## Danio rerio akt1s1 (AKT1 substrate 1 (proline-rich))

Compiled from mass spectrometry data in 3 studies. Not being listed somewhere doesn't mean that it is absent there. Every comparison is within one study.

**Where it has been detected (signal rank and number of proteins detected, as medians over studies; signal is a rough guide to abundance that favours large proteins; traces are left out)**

* embryo	rank 2500 of 7700 (1 study)
* PAC2 cells	rank 2500 of 6400 (1 study)
* liver	rank 2400 of 5200 (1 study)

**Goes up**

* zebrafish PAC2 embryonic cell line cultured cells; day 14 (stationary phase) vs day 8 (exponential phase): 1.8x (n=4)
* zebrafish PAC2 embryonic cell line cultured cells; day 28 (late stationary phase) vs day 4 (early exponential phase): 2.5x (n=3)
* zebrafish PAC2 embryonic cell line cultured cells; day 18 (early stationary phase) vs day 7 (mid-exponential phase): 2.5x (n=3)